## Proteins in the membrane fraction of CD40L-activated human naive B cells [1-143 of 287]

Naive B cells from human blood were activated in culture with CD40 ligand, which mimics T-cell help. The cells were then extracted with a series of detergents in turn. This fraction was released by IGEPAL after the cytoplasm and organelle contents had been removed, and it holds proteins of the remaining membranes.

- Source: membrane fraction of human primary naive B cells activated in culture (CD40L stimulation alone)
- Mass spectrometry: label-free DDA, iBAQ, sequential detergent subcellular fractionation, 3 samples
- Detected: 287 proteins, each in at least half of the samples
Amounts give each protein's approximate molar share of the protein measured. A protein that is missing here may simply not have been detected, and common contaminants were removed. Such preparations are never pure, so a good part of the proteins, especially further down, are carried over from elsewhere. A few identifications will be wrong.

Rank,Gene,Accession,Share (%),Seen in,Annotated in
1,ACTG1,P63261,19,3/3,cytoplasm and cytoskeleton
2,H3C15/H3-4/H3-3A/…,Q71DI3,7.7,3/3,nucleus and chromosome
3,H4C1,P62805,7,3/3,nucleus and chromosome
4,H2AC14/H2AC12/H2AJ/…,Q99878,5.7,3/3,nucleus and chromosome
5,ATP5F1A,P25705,3.9,3/3,mitochondrion and cell membrane
6,IRAG2,Q12912,2.9,2/3,cytoplasm and endoplasmic reticulum
7,ATP5F1B,P06576,2.6,3/3,mitochondrion
8,ATP5PO,P48047,2.1,3/3,mitochondrion
9,HSPD1,P10809,1.6,3/3,mitochondrion
10,PHB2,Q99623,1.4,3/3,mitochondrion and cytoplasm
11,H1-4/H1-1,P10412,1.4,2/3,nucleus and chromosome
12,PHB1,P35232,1.4,3/3,mitochondrion and nucleus
13,VDAC1,P21796,1.3,3/3,mitochondrion and cell membrane
14,MDH2,P40926,1.3,3/3,mitochondrion
15,MT-CO2,P00403,1.1,3/3,mitochondrion
16,HNRNPA2B1,P22626,1,3/3,nucleus and nucleoplasm
17,ATP5ME,P56385,0.99,2/3,mitochondrion
18,HLA-DRB1,P01911,0.93,3/3,cell membrane and endoplasmic reticulum
19,UBA52/RPS27A/UBB/…,P62987,0.91,3/3,cytoplasm and nucleus
20,ATP5F1C,P36542,0.83,3/3,mitochondrion
21,TUFM,P49411,0.81,3/3,mitochondrion
22,VDAC2,P45880,0.79,3/3,mitochondrion and membrane
23,SLC25A5,P05141,0.69,3/3,mitochondrion and membrane
24,GLUD1/GLUD2,P00367,0.66,3/3,mitochondrion and endoplasmic reticulum
25,RPS18,P62269,0.56,3/3,cytoplasm
26,ATP5F1D,P30049,0.55,3/3,mitochondrion
27,HSD17B10,Q99714,0.5,3/3,mitochondrion
28,CD74,P04233,0.48,3/3,cell membrane and endoplasmic reticulum
29,HADHB,P55084,0.47,3/3,mitochondrion and endoplasmic reticulum
30,COX6C,P09669,0.44,2/3,mitochondrion
31,H1-2,P16403,0.44,3/3,nucleus and chromosome
32,ETFB,P38117,0.43,3/3,mitochondrion
33,HSPE1,P61604,0.41,3/3,mitochondrion
34,RPS25,P62851,0.4,3/3,cytoplasm
35,HNRNPD,Q14103,0.4,3/3,nucleus and cytoplasm
36,HNRNPA1/HNRNPA1L2,P09651,0.38,3/3,nucleus and cytoplasm
37,CHCHD3,Q9NX63,0.37,3/3,mitochondrion and cytoplasm
38,HSPA5,P11021,0.37,3/3,endoplasmic reticulum and melanosome
39,HNRNPK,P61978,0.36,3/3,cytoplasm and nucleus
40,HSPA9,P38646,0.33,3/3,mitochondrion and nucleus
41,HADHA,P40939,0.3,3/3,mitochondrion
42,RPSA,P08865,0.3,3/3,cell membrane and cytoplasm
43,ARPC4,P59998,0.3,3/3,cytoplasm and cytoskeleton
44,HLA-DQB1,P01920,0.29,3/3,cell membrane and endoplasmic reticulum
45,RPL8,P62917,0.29,3/3,cytoplasm
46,STX7,O15400,0.28,3/3,early endosome membrane
47,COX5A,P20674,0.28,3/3,mitochondrion
48,UQCRC1,P31930,0.27,3/3,mitochondrion
49,H1-5,P16401,0.25,3/3,nucleus and chromosome
50,SHMT2,P34897,0.24,3/3,mitochondrion and cytoplasm
51,ECH1,Q13011,0.22,3/3,mitochondrion and peroxisome
52,PRDX5,P30044,0.22,3/3,mitochondrion and cytoplasm
53,GNB1,P62873,0.22,3/3,
54,RPL18,Q07020,0.22,3/3,cytoplasm and cytosol
55,RPL27A,P46776,0.22,2/3,cytoplasm
56,PDHB,P11177,0.22,3/3,mitochondrion
57,RPL7,P18124,0.22,3/3,cytoplasm
58,SLC25A3,Q00325,0.21,3/3,mitochondrion
59,TMEM109,Q9BVC6,0.21,3/3,nucleus and endoplasmic reticulum
60,HNRNPA3,P51991,0.21,3/3,nucleus
61,SEC22B,O75396,0.21,3/3,endoplasmic reticulum and Golgi
62,SEC61B,P60468,0.21,3/3,endoplasmic reticulum
63,SLC25A11,Q02978,0.2,3/3,mitochondrion
64,RPS6,P62753,0.2,3/3,cytoplasm and nucleus
65,SARNP,P82979,0.2,3/3,nucleus
66,ELAVL1,Q15717,0.2,3/3,cytoplasm and nucleus
67,RPS8,P62241,0.19,3/3,cytoplasm and membrane
68,TFAM,Q00059,0.19,3/3,mitochondrion
69,RPL22,P35268,0.19,2/3,cytoplasm
70,UQCRC2,P22695,0.19,3/3,mitochondrion
71,RPL13,P26373,0.18,3/3,cytoplasm
72,RPL27,P61353,0.18,2/3,cytoplasm and cytosol
73,COX7A2,P14406,0.18,3/3,mitochondrion
74,ATP5MF,P56134,0.18,2/3,mitochondrion
75,ECHS1,P30084,0.18,3/3,mitochondrion
76,ATP5PB,P24539,0.18,3/3,mitochondrion
77,RPL24,P83731,0.18,3/3,cytoplasm
78,RPS19,P39019,0.18,3/3,cytoplasm and nucleus
79,PDHA1,P08559,0.18,3/3,mitochondrion
80,RPS3,P23396,0.18,3/3,cytoplasm and nucleus
81,SSBP1,Q04837,0.17,3/3,mitochondrion
82,SYNGR2,O43760,0.17,2/3,cytoplasmic vesicle membrane and cytoplasmic vesicle
83,VDAC3,Q9Y277,0.17,3/3,mitochondrion and membrane
84,SFPQ,P23246,0.17,3/3,nucleus and cytoplasm
85,DLST,P36957,0.17,3/3,mitochondrion and nucleus
86,CYB5R3,P00387,0.17,3/3,endoplasmic reticulum and mitochondrion
87,CAPZA1,P52907,0.16,3/3,cytoplasm and cytoskeleton
88,TMPO,P42167,0.16,2/3,nucleus and cytoplasm
89,HLA-DRA,P01903,0.16,2/3,cell membrane and endoplasmic reticulum
90,ACADM,P11310,0.16,3/3,mitochondrion
91,SEC11A,P67812,0.16,3/3,endoplasmic reticulum
92,GOT2,P00505,0.16,3/3,mitochondrion and cell membrane
93,RPL19,P84098,0.16,2/3,cytoplasm
94,HVCN1,Q96D96,0.16,2/3,cell membrane and apical cell membrane
95,RPL10A,P62906,0.15,3/3,cytoplasm
96,HNRNPC,P07910,0.15,3/3,nucleus
97,RAB5C,P51148,0.15,3/3,cell membrane and early endosome membrane
98,ACO2,Q99798,0.15,3/3,mitochondrion
99,ACAT1,P24752,0.14,3/3,mitochondrion
100,NCL,P19338,0.14,3/3,nucleus and nucleolus
101,NDUFB4,O95168,0.14,3/3,mitochondrion
102,PDIA3,P30101,0.14,3/3,endoplasmic reticulum and melanosome
103,RPS14,P62263,0.14,2/3,cytoplasm and nucleus
104,RALY,Q9UKM9,0.13,3/3,nucleus
105,ACAA2,P42765,0.13,3/3,mitochondrion
106,GNAI2,P04899,0.13,3/3,cytoplasm and cytoskeleton
107,ETFA,P13804,0.13,3/3,mitochondrion
108,PRDX3,P30048,0.13,2/3,mitochondrion and cytoplasm
109,HADH,Q16836,0.13,3/3,mitochondrion
110,HNRNPU,Q00839,0.12,3/3,nucleus and chromosome
111,RPS16,P62249,0.12,2/3,cytoplasm and nucleus
112,NDUFA5,Q16718,0.12,2/3,mitochondrion
113,ACADVL,P49748,0.12,3/3,mitochondrion
114,EEF1A1P5/EEF1A1/EEF1A2,Q5VTE0,0.12,3/3,cytoplasm
115,SRSF6,Q13247,0.12,2/3,nucleus
116,HNRNPH3,P31942,0.11,3/3,nucleus
117,DDX17,Q92841,0.11,3/3,nucleus and nucleolus
118,SLC25A6,P12236,0.11,2/3,mitochondrion and membrane
119,HSPA8,P11142,0.11,3/3,cytoplasm and melanosome
120,NDUFS3,O75489,0.11,3/3,mitochondrion
121,HNRNPDL,O14979,0.11,2/3,nucleus and cytoplasm
122,SRSF7,Q16629,0.11,2/3,nucleus and cytoplasm
123,SRSF1,Q07955,0.11,2/3,cytoplasm and nucleus
124,FH,P07954,0.11,3/3,mitochondrion and cytoplasm
125,RBMX/RBMXL1,P38159,0.1,3/3,nucleus
126,SDHA,P31040,0.1,3/3,mitochondrion
127,IDH2,P48735,0.1,3/3,mitochondrion
128,RPL7A,P62424,0.099,2/3,cytoplasm
129,NDUFS1,P28331,0.092,3/3,mitochondrion
130,RPL15,P61313,0.092,2/3,cytoplasm
131,SQOR,Q9Y6N5,0.09,3/3,mitochondrion
132,TMX1,Q9H3N1,0.09,3/3,endoplasmic reticulum and mitochondrion
133,PGAM5,Q96HS1,0.09,3/3,mitochondrion
134,DDOST,P39656,0.089,3/3,endoplasmic reticulum
135,RPS7,P62081,0.089,2/3,cytoplasm and cytoskeleton
136,RPL4,P36578,0.087,3/3,cytoplasm
137,RPL6,Q02878,0.087,3/3,cytoplasm and cytosol
138,HLA-DOB,P13765,0.087,3/3,endosome membrane and lysosome
139,AIFM1,O95831,0.087,3/3,mitochondrion and cytoplasm
140,SUCLA2,Q9P2R7,0.086,3/3,mitochondrion
141,CRYZ,Q08257,0.085,3/3,cytoplasm
142,PGRMC2,O15173,0.085,2/3,membrane and nucleus
143,CYB5R1,Q9UHQ9,0.085,2/3,membrane

Mitochondrial proteins are prominent: ATP synthase subunits, prohibitins, the outer-membrane channels VDAC1 and VDAC2, the ADP/ATP translocase and HSP60. MHC class II components (HLA-DRB1, HLA-DQB1 and the invariant chain CD74) and CD44 mark the B-cell surface and endosomal membranes. Histones also rank high, so the extract carries some chromatin.